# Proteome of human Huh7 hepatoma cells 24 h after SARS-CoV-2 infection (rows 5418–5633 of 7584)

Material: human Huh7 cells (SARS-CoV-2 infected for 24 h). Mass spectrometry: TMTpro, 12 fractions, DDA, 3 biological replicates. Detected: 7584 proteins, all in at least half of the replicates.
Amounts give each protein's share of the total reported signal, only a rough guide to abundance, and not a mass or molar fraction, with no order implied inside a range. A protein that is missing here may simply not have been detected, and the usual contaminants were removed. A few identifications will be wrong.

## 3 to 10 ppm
AAK1 (AP2-associated protein kinase 1) [Q2M2I8]; ABCD1 (ATP-binding cassette sub-family D member 1) [P33897]; ABHD17A (Alpha/beta hydrolase domain-containing protein 17A) [Q96GS6]; ABI1 (Abl interactor 1) [Q8IZP0]; ACTBL2 (Beta-actin-like protein 2) [Q562R1]; ADA (Adenosine deaminase) [P00813]; ADAM15 (Disintegrin and metalloproteinase domain-containing protein 15) [Q13444]; ADIPOR1 (Adiponectin receptor protein 1) [Q96A54]; AHDC1 (Transcription factor Gibbin) [Q5TGY3]; ALKBH7 (Alpha-ketoglutarate-dependent dioxygenase alkB homolog 7, mitochondrial) [Q9BT30]; AMIGO2 (Amphoterin-induced protein 2) [Q86SJ2]; AMMECR1 (Nuclear protein AMMECR1) [Q9Y4X0]; ANKRD54 (Ankyrin repeat domain-containing protein 54) [Q6NXT1]; APAF1 (Apoptotic protease-activating factor 1) [O14727]; APOBEC3C (DNA dC->dU-editing enzyme APOBEC-3C) [Q9NRW3]; ARHGEF40 (Rho guanine nucleotide exchange factor 40) [Q8TER5]; ARL8A (ADP-ribosylation factor-like protein 8A) [Q96BM9]; ARMC9 (LisH domain-containing protein ARMC9) [Q7Z3E5]; ATAT1 (Alpha-tubulin N-acetyltransferase 1) [Q5SQI0]; BACC1 (BPTF-associated chromatin complex component 1) [Q8IXM2]; BAG1 (BAG family molecular chaperone regulator 1) [Q99933]; BCL7C (B-cell CLL/lymphoma 7 protein family member C) [Q8WUZ0]; BCORL1 (BCL-6 corepressor-like protein 1) [Q5H9F3]; BLOC1S3 (Biogenesis of lysosome-related organelles complex 1 subunit 3) [Q6QNY0]; BLTP3A (Bridge-like lipid transfer protein family member 3A) [Q6BDS2]; BMP2K (BMP-2-inducible protein kinase) [Q9NSY1]; BNIP3L (BCL2/adenovirus E1B 19 kDa protein-interacting protein 3-like) [O60238]; CA8 (Carbonic anhydrase-related protein) [P35219]; CADM4 (Cell adhesion molecule 4) [Q8NFZ8].
CAMLG (Guided entry of tail-anchored proteins factor CAMLG) [P49069]; CAV1 (Caveolin-1) [Q03135]; CCDC14 (Coiled-coil domain-containing protein 14) [Q49A88]; CCDC9 (Coiled-coil domain-containing protein 9) [Q9Y3X0]; CCNDBP1 (Cyclin-D1-binding protein 1) [O95273]; CD38 (ADP-ribosyl cyclase/cyclic ADP-ribose hydrolase 1) [P28907]; CDCA7L (Cell division cycle-associated 7-like protein) [Q96GN5]; CDK10 (Cyclin-dependent kinase 10) [Q15131]; CDK16 (Cyclin-dependent kinase 16) [Q00536]; CDKN2AIPNL (CDKN2AIP N-terminal-like protein) [Q96HQ2]; CENPQ (Centromere protein Q) [Q7L2Z9]; CHD6 (Chromodomain-helicase-DNA-binding protein 6) [Q8TD26]; CHURC1 (Protein Churchill) [Q8WUH1]; CKAP2L (Cytoskeleton-associated protein 2-like) [Q8IYA6]; CLIP2 (CAP-Gly domain-containing linker protein 2) [Q9UDT6]; CNNM4 (Metal transporter CNNM4) [Q6P4Q7]; CROT (Peroxisomal carnitine O-octanoyltransferase) [Q9UKG9]; CTTNBP2NL (CTTNBP2 N-terminal-like protein) [Q9P2B4]; DCAF10 (DDB1- and CUL4-associated factor 10) [Q5QP82]; DCAF15 (DDB1- and CUL4-associated factor 15) [Q66K64]; DDX59 (Probable ATP-dependent RNA helicase DDX59) [Q5T1V6]; DFFB (DNA fragmentation factor subunit beta) [O76075]; DGKZ (Diacylglycerol kinase zeta) [Q13574]; DOCK1 (Dedicator of cytokinesis protein 1) [Q14185]; DOCK6 (Dedicator of cytokinesis protein 6) [Q96HP0]; DOT1L (Histone-lysine N-methyltransferase, H3 lysine-79 specific) [Q8TEK3]; DSCC1 (Sister chromatid cohesion protein DCC1) [Q9BVC3]; EBAG9 (Receptor-binding cancer antigen expressed on SiSo cells) [O00559]; EFNA1 (Ephrin-A1) [P20827].
EIF2AK4 (eIF-2-alpha kinase GCN2) [Q9P2K8]; EMC6 (ER membrane protein complex subunit 6) [Q9BV81]; EPS8L3 (Epidermal growth factor receptor kinase substrate 8-like protein 3) [Q8TE67]; ERI1 (3'-5' exoribonuclease 1) [Q8IV48]; FAM83H (Protein FAM83H) [Q6ZRV2]; FBXO2 (F-box only protein 2) [Q9UK22]; FGFR3 (Fibroblast growth factor receptor 3) [P22607]; FIGNL1 (Fidgetin-like protein 1) [Q6PIW4]; FOXP1 (Forkhead box protein P1) [Q9H334]; G6PC3 (Glucose-6-phosphatase 3) [Q9BUM1]; GALT (Galactose-1-phosphate uridylyltransferase) [P07902]; GAN (Gigaxonin) [Q9H2C0]; GGA2 (ADP-ribosylation factor-binding protein GGA2) [Q9UJY4]; GID8 (Glucose-induced degradation protein 8 homolog) [Q9NWU2]; GLIPR2 (Golgi-associated plant pathogenesis-related protein 1) [Q9H4G4]; GNB1L (Guanine nucleotide-binding protein subunit beta-like protein 1) [Q9BYB4]; GOLPH3L (Golgi phosphoprotein 3-like) [Q9H4A5]; GORASP1 (Golgi reassembly-stacking protein 1) [Q9BQQ3]; GRB10 (Growth factor receptor-bound protein 10) [Q13322]; GSTA4 (Glutathione S-transferase A4) [O15217]; GYG2 (Glycogenin-2) [O15488]; HAUS5 (HAUS augmin-like complex subunit 5) [O94927]; HAUS8 (HAUS augmin-like complex subunit 8) [Q9BT25]; HECTD4 (Probable E3 ubiquitin-protein ligase HECTD4) [Q9Y4D8]; HKDC1 (Hexokinase HKDC1) [Q2TB90]; HOMER3 (Homer protein homolog 3) [Q9NSC5]; HSP90AA2P (Heat shock protein HSP 90-alpha A2) [Q14568]; HSPA12A (Heat shock 70 kDa protein 12A) [O43301]; HSPA6 (Heat shock 70 kDa protein 6) [P17066].
IMPACT (Protein IMPACT) [Q9P2X3]; IP6K1 (Inositol hexakisphosphate kinase 1) [Q92551]; ITM2C (Integral membrane protein 2C) [Q9NQX7]; JMJD6 (Bifunctional arginine demethylase and lysyl-hydroxylase JMJD6) [Q6NYC1]; JPH1 (Junctophilin-1) [Q9HDC5]; KANK2 (KN motif and ankyrin repeat domain-containing protein 2) [Q63ZY3]; KIFAP3 (Kinesin-associated protein 3) [Q92845]; KLHL11 (Kelch-like protein 11) [Q9NVR0]; LDLR (Low-density lipoprotein receptor) [P01130]; LENG1 (Leukocyte receptor cluster member 1) [Q96BZ8]; LIMD1 (LIM domain-containing protein 1) [Q9UGP4]; LIN9 (Protein lin-9 homolog) [Q5TKA1]; LLGL2 (LLGL scribble cell polarity complex component 2) [Q6P1M3]; LMBR1 (Limb region 1 protein homolog) [Q8WVP7]; LRCH4 (Leucine-rich repeat and calponin homology domain-containing protein 4) [O75427]; LRP5 (Low-density lipoprotein receptor-related protein 5) [O75197]; LRSAM1 (E3 ubiquitin-protein ligase LRSAM1) [Q6UWE0]; LYSMD3 (LysM and putative peptidoglycan-binding domain-containing protein 3) [Q7Z3D4]; MAGI1 (Membrane-associated guanylate kinase, WW and PDZ domain-containing protein 1) [Q96QZ7]; MAP7D2 (MAP7 domain-containing protein 2) [Q96T17]; MCRS1 (Microspherule protein 1) [Q96EZ8]; MED26 (Mediator of RNA polymerase II transcription subunit 26) [O95402]; MED7 (Mediator of RNA polymerase II transcription subunit 7) [O43513]; MGMT (Methylated-DNA--protein-cysteine methyltransferase) [P16455]; MICALL2 (MICAL-like protein 2) [Q8IY33]; MLF2 (Myeloid leukemia factor 2) [Q15773]; MLLT10 (Protein AF-10) [P55197]; MRPL35 (Large ribosomal subunit protein bL35m) [Q9NZE8]; MT-ND2 (NADH-ubiquinone oxidoreductase chain 2) [P03891].
MT1X (Metallothionein-1X) [P80297]; MTMR2 (Phosphatidylinositol-3,5-bisphosphate 3-phosphatase MTMR2) [Q13614]; MTRES1 (Mitochondrial transcription rescue factor 1) [Q9P0P8]; NAGS (N-acetylglutamate synthase, mitochondrial) [Q8N159]; NCAM1 (Neural cell adhesion molecule 1) [P13591]; NCK1 (SH2/SH3 adapter protein NCK1) [P16333]; NEDD4L (E3 ubiquitin-protein ligase NEDD4-like) [Q96PU5]; NEXN (Nexilin) [Q0ZGT2]; NGRN (Neugrin) [Q9NPE2]; NOS1AP (Carboxyl-terminal PDZ ligand of neuronal nitric oxide synthase protein) [O75052]; NR2C2 (Nuclear receptor subfamily 2 group C member 2) [P49116]; NRBF2 (Nuclear receptor-binding factor 2) [Q96F24]; NSMCE4A (Non-structural maintenance of chromosomes element 4 homolog A) [Q9NXX6]; NTHL1 (Endonuclease III-like protein 1) [P78549]; NUDT15 (Nucleotide triphosphate diphosphatase NUDT15) [Q9NV35]; ORC1 (Origin recognition complex subunit 1) [Q13415]; OXR1 (Oxidation resistance protein 1) [Q8N573]; PAAF1 (Proteasomal ATPase-associated factor 1) [Q9BRP4]; PAG1 (Phosphoprotein associated with glycosphingolipid-enriched microdomains 1) [Q9NWQ8]; PALM3 (Paralemmin-3) [A6NDB9]; PARP9 (Protein mono-ADP-ribosyltransferase PARP9) [Q8IXQ6]; PDE6D (Retinal rod rhodopsin-sensitive cGMP 3',5'-cyclic phosphodiesterase subunit delta) [O43924]; PDP1 ([Pyruvate dehydrogenase [acetyl-transferring]]-phosphatase 1, mitochondrial) [Q9P0J1]; PEA15 (Astrocytic phosphoprotein PEA-15) [Q15121]; PET100 (Protein PET100 homolog, mitochondrial) [P0DJ07]; PEX5 (Peroxisomal targeting signal 1 receptor) [P50542]; PGPEP1 (Pyroglutamyl-peptidase 1) [Q9NXJ5]; PHF1 (PHD finger protein 1) [O43189]; PIGG (GPI ethanolamine phosphate transferase 2, catalytic subunit) [Q5H8A4].
PIK3C2B (Phosphatidylinositol 4-phosphate 3-kinase C2 domain-containing subunit beta) [O00750]; PKN3 (Serine/threonine-protein kinase N3) [Q6P5Z2]; PLCB1 (1-phosphatidylinositol 4,5-bisphosphate phosphodiesterase beta-1) [Q9NQ66]; PMS1 (PMS1 protein homolog 1) [P54277]; POM121 (Nuclear envelope pore membrane protein POM 121) [Q96HA1]; POMT1 (Protein O-mannosyl-transferase 1) [Q9Y6A1]; PPL (Periplakin) [O60437]; PPP1R18 (Phostensin) [Q6NYC8]; PPP2R2D (Serine/threonine-protein phosphatase 2A 55 kDa regulatory subunit B delta isoform) [Q66LE6]; PRAF2 (PRA1 family protein 2) [O60831]; PRMT9 (Protein arginine N-methyltransferase 9) [Q6P2P2]; PRR14L (Protein PRR14L) [Q5THK1]; PRTFDC1 (Phosphoribosyltransferase domain-containing protein 1) [Q9NRG1]; PTPN3 (Tyrosine-protein phosphatase non-receptor type 3) [P26045]; Q6ZSR9 (Uncharacterized protein FLJ45252); QSER1 (Glutamine and serine-rich protein 1) [Q2KHR3]; RABEP2 (Rab GTPase-binding effector protein 2) [Q9H5N1]; RAD1 (Cell cycle checkpoint protein RAD1) [O60671]; RNF121 (E3 ubiquitin ligase RNF121) [Q9H920]; RNF123 (E3 ubiquitin-protein ligase RNF123) [Q5XPI4]; RPE (Ribulose-phosphate 3-epimerase) [Q96AT9]; RRAGC (Ras-related GTP-binding protein C) [Q9HB90]; SCRN2 (Secernin-2) [Q96FV2]; SDHAF3 (Succinate dehydrogenase assembly factor 3, mitochondrial) [Q9NRP4]; SEC61A2 (Protein transport protein Sec61 subunit alpha isoform 2) [Q9H9S3]; SENP6 (Sentrin-specific protease 6) [Q9GZR1]; SEPSECS (O-phosphoseryl-tRNA(Sec) selenium transferase) [Q9HD40]; SGTB (Small glutamine-rich tetratricopeptide repeat-containing protein beta) [Q96EQ0]; SH3KBP1 (SH3 domain-containing kinase-binding protein 1) [Q96B97].
SIRT3 (NAD-dependent protein deacetylase sirtuin-3, mitochondrial) [Q9NTG7]; SLC25A33 (Solute carrier family 25 member 33) [Q9BSK2]; SLC39A6 (Zinc transporter ZIP6) [Q13433]; STARD3 (StAR-related lipid transfer protein 3) [Q14849]; STXBP6 (Syntaxin-binding protein 6) [Q8NFX7]; SUPT7L (STAGA complex 65 subunit gamma) [O94864]; SYNE3 (Nesprin-3) [Q6ZMZ3]; SYS1 (Protein SYS1 homolog) [Q8N2H4]; TAF1C (TATA box-binding protein-associated factor RNA polymerase I subunit C) [Q15572]; TAPBP (Tapasin) [O15533]; TBC1D17 (TBC1 domain family member 17) [Q9HA65]; TDRD3 (Tudor domain-containing protein 3) [Q9H7E2]; TERF1 (Telomeric repeat-binding factor 1) [P54274]; TFAP2A (Transcription factor AP-2-alpha) [P05549]; TIMM17A (Mitochondrial import inner membrane translocase subunit Tim17-A) [Q99595]; TMEM63B (Mechanosensitive cation channel TMEM63B) [Q5T3F8]; TRIO (Triple functional domain protein) [O75962]; TRMT13 (tRNA:m(4)X modification enzyme TRM13 homolog) [Q9NUP7]; TSPAN18 (Tetraspanin-18) [Q96SJ8]; TSPYL1 (Testis-specific Y-encoded-like protein 1) [Q9H0U9]; TTC21B (Tetratricopeptide repeat protein 21B) [Q7Z4L5]; TTC7B (Tetratricopeptide repeat protein 7B) [Q86TV6]; TUBA8 (Tubulin alpha-8 chain) [Q9NY65]; TUT4 (Terminal uridylyltransferase 4) [Q5TAX3]; TYSND1 (Peroxisomal leader peptide-processing protease) [Q2T9J0]; UBAP1 (Ubiquitin-associated protein 1) [Q9NZ09]; UGGT2 (UDP-glucose:glycoprotein glucosyltransferase 2) [Q9NYU1]; UNC119B (Protein unc-119 homolog B) [A6NIH7]; UNC13A (Protein unc-13 homolog A) [Q9UPW8].
UTY (Histone demethylase UTY) [O14607]; VASN (Vasorin) [Q6EMK4]; VPS37B (Vacuolar protein sorting-associated protein 37B) [Q9H9H4]; WDR7 (WD repeat-containing protein 7) [Q9Y4E6]; WDR73 (Integrator complex assembly factor WDR73) [Q6P4I2]; ZC3H11B (Zinc finger CCCH domain-containing protein 11B) [A0A1B0GTU1]; ZFYVE21 (Zinc finger FYVE domain-containing protein 21) [Q9BQ24]; ZNF280D (Zinc finger protein 280D) [Q6N043]; ZNF512B (Zinc finger protein 512B) [Q96KM6]; ZNF579 (Zinc finger protein 579) [Q8NAF0]; ZNF703 (Zinc finger protein 703) [Q9H7S9]; ZNF771 (Zinc finger protein 771) [Q7L3S4]; ZNHIT2 (Zinc finger HIT domain-containing protein 2) [Q9UHR6].